Title: Homo sapiens B3KME2 cDNA FLJ10772 fis, clone NT2RP4000243, highly similar to Cartilage-associated protein

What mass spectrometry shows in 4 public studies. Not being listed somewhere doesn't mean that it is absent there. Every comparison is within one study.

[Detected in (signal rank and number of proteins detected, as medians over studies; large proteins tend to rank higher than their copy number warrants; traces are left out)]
• hTERT-BJ-5ta fibroblasts — #520 of 2300 (1 study)
• coronary artery smooth muscle cells — #700 of 3600 (2 studies, 660 to 740)
• gingival fibroblasts (Homo sapiens with Human alphaherpesvirus 1) — #1100 of 5200 (1 study)